**YPL247C – WD repeat-containing protein YPL247C in Saccharomyces cerevisiae [Q12523]**

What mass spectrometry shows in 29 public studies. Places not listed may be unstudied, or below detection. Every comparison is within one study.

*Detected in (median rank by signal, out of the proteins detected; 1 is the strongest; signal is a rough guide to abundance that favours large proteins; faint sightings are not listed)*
• cultured cells	rank 2200 of 3900 (19 studies, middle half 1800 to 2500)

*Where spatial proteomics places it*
• cytosol	yeast cells

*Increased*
• wild-type Saccharomyces cerevisiae cells grown in SCD medium; tunicamycin (4 h) vs untreated: 3.5-fold (n=4)
• wild-type Saccharomyces cerevisiae cells grown in SCD medium; tunicamycin (4 h) vs untreated, in rpn4 deletion cells: 2.6-fold (n=4)
• high-speed sedimentation fractions of cross-linked lysate of Saccharomyces cerevisiae cells expressing Myc-tagged Tpk3; heat stress (39 C) vs unstressed, supernatant fraction: 1.5-fold (n=3)
• Saccharomyces cerevisiae BY4741 cells; 2 h glycerol at 37°C vs glucose, wild type: 1.9-fold (n=4)
• haploid Saccharomyces cerevisiae cells grown in SCD medium; prior heat shock vs no heat shock, 1 h glucose starvation: 1.6-fold (n=4)
• haploid Saccharomyces cerevisiae cells grown in SCD medium; prior heat shock vs no heat shock, 20 h glucose starvation: 2-fold (n=4)
• haploid Saccharomyces cerevisiae cells grown in SCD medium; prior heat shock vs no heat shock, 20 h glucose starvation with antimycin A: 1.6-fold (n=4)

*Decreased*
• Saccharomyces cerevisiae cells; Hsf1 depletion with Msn2/Msn4 deletion vs wild type, at 37 °C for 60 min: 2.6-fold (n=3)
• Saccharomyces cerevisiae cells; 2 h recovery vs YPE growth, wild type: 1.6-fold (n=3)
• Saccharomyces cerevisiae W303-derived yeast cells; pho81 deletion vs wild type, both under phosphate starvation: 1.6-fold (n=3)
• Saccharomyces cerevisiae W303-derived yeast cells; atg13 pho81 double deletion vs wild type, both under phosphate starvation: 1.5-fold (n=3)
• whole cells of Saccharomyces cerevisiae strain BY4741; oleate vs glucose as carbon source: 2-fold (n=4)

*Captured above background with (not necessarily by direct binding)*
• streptavidin pull-downs from Saccharomyces cerevisiae cells; Tpk1-TurboID pull-down vs wild type without TurboID: 2.7-fold (n=2)
• streptavidin pull-downs from Saccharomyces cerevisiae cells; Tpk2-TurboID pull-down vs wild type without TurboID: 5.1-fold (n=2)

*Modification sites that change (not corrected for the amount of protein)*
• S12 phosphorylation (Q12523): Saccharomyces cerevisiae wild-type cells grown in synthetic dextrose complete medium; nitrogen starvation vs exponential growth, wild type: 2-fold higher (n=6)
• S12 phosphorylation (Q12523): Saccharomyces cerevisiae BY4741 cells; starvation vs exponential growth: 6.6-fold higher (n=2)
• S206 phosphorylation (Q12523): Saccharomyces cerevisiae wild-type cells grown in synthetic dextrose complete medium; nitrogen starvation vs exponential growth, wild type: 2.1-fold lower (n=6)
• S61 phosphorylation (Q12523): Saccharomyces cerevisiae cells grown in synthetic dextrose complete medium; rapamycin for 1 h vs untreated, in npr1 deletion cells: 2.3-fold higher (n=3)
• S61 phosphorylation (Q12523): Saccharomyces cerevisiae wild-type cells grown in synthetic dextrose complete medium; nitrogen starvation vs exponential growth, wild type: 1.5-fold lower (n=6)
• S65 phosphorylation (Q12523): Saccharomyces cerevisiae cells grown in SD medium; 8 days of starvation vs exponential growth, both untreated: 3.5-fold higher (n=3)
• S65 phosphorylation (Q12523): Saccharomyces cerevisiae BY4741 cells; starvation vs exponential growth: 6.9-fold higher (n=2)
• S78 phosphorylation (Q12523): Saccharomyces cerevisiae wild-type cells grown in synthetic dextrose complete medium; nitrogen starvation vs exponential growth, wild type: 1.7-fold higher (n=6)
• S78 phosphorylation (Q12523): Saccharomyces cerevisiae BY4741 cells; starvation vs exponential growth: 2.2-fold higher (n=2)